RHTO_03435 – Preprotein translocase subunit YidC, Rhodotorula toruloides [M7WR12]

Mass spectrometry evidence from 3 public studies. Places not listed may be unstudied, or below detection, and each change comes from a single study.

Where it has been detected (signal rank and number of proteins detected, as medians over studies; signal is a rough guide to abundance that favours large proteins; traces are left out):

- cultured cells  #1200 of 2800 (3 studies, 940 to 1300)

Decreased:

- xylose vs glucose as sole carbon source — Rhodotorula toruloides CBS 14 cells grown in batch bioreactor cultures under nitrogen limitation — 1.7x (n=3)
- 120 h stationary phase vs 48 h exponential phase — Rhodotorula toruloides cells grown on xylose in batch bioreactors — 2.3x (n=3)
- 168 h late stationary phase vs 48 h exponential phase — Rhodotorula toruloides cells grown on xylose in batch bioreactors — 1.9x (n=3)